isdI Heme oxygenase (staphylobilin-producing) 2 in Staphylococcus aureus [Q2G1J2]

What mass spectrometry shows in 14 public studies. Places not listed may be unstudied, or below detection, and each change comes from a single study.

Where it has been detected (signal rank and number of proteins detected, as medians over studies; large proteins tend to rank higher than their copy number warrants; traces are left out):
* cultured cells: #930 of 1500 (12 studies, middle half 720 to 980)

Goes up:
* pooled human serum (2 h) vs RPMI 1640 medium (2 h), in Staphylococcus aureus strain BPH2760 cultured cells: 2.8x (n=6)
* pooled human serum (2 h) vs RPMI 1640 medium (2 h), in Staphylococcus aureus strain BPH2819 cultured cells: 3.4x (n=6)
* nanopillar surface NW-850-5 vs smooth titanium control surface, in Staphylococcus aureus Newman cells recovered from titanium discs after 24 h: 2.1x (n=3)
* monensin-resistant mutant 2 vs susceptible parent strain, in Staphylococcus aureus USA300 JE2 strains grown in Mueller-Hinton broth: 1.4x (n=2)
* monensin-resistant mutant 3 vs susceptible parent strain, in Staphylococcus aureus USA300 JE2 strains grown in Mueller-Hinton broth: 1.9x (n=2)
* 3.13 µM I16 vs DMSO, stationary phase, in Staphylococcus aureus NCTC 8325 cultures in stationary growth phase: 1.6x (n=3)
* 500 µM 2,2-dipyridyl (6 h) vs untreated, in Staphylococcus aureus USA300 LAC wild-type cells grown in TSB: 12x (n=3)
* 16 h vs 3 h of growth, in cells of Staphylococcus aureus USA300 LAC grown in TSB: 2.6x (n=4)
* growth on bovine serum vs growth on BHI, in Staphylococcus aureus JE2 (MRSA) cultures grown on agar: 7.8x (n=5)

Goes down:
* stp deletion vs wild type, in Staphylococcus aureus cultures exposed to acidic DMEM: 1.8x (n=4)
* pknB deletion vs wild type, in Staphylococcus aureus cultures exposed to acidic DMEM: 1.7x (n=4)
* A549 cell infection environment vs TSB medium, in ciprofloxacin-resistant Staphylococcus aureus (strain NCTC 8325 background): 3.4x (n=3)
* A549 cell infection environment vs TSB medium, in ciprofloxacin-sensitive Staphylococcus aureus (strain NCTC 8325 background): 4.1x (n=3)
* ciprofloxacin-resistant vs ciprofloxacin-sensitive strain, both in TSB medium, in ciprofloxacin-resistant Staphylococcus aureus (strain NCTC 8325 background) vs ciprofloxacin-sensitive Staphylococcus aureus (strain NCTC 8325 background): 2x (n=3)
* growth in milk vs growth on BHI, in Staphylococcus aureus JE2 (MRSA) cultures grown on agar: 5.7x (n=5)
* growth in milk vs growth on bovine serum, in Staphylococcus aureus JE2 (MRSA) cultures grown on agar: 43x (n=5)